Bos taurus SELENOM, Selenoprotein M [E1BKK9]

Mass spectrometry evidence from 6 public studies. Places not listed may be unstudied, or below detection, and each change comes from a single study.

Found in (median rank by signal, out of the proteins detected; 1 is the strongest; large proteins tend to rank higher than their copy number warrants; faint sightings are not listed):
granulosa cells  rank 920 of 4100 (1 study)
corpus luteum  rank 800 of 1700 (1 study)
endometrial epithelial cells  rank 820 of 1700 (1 study)
submandibular gland  rank 1200 of 3100 (1 study)
testis  rank 2000 of 4400 (1 study)
anterior pituitary  rank 2600 of 3800 (1 study)

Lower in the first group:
pregnancy month >7 vs month 1-2, in corpus luteum of German Fleckvieh dairy cows: 1.9-fold (n=8)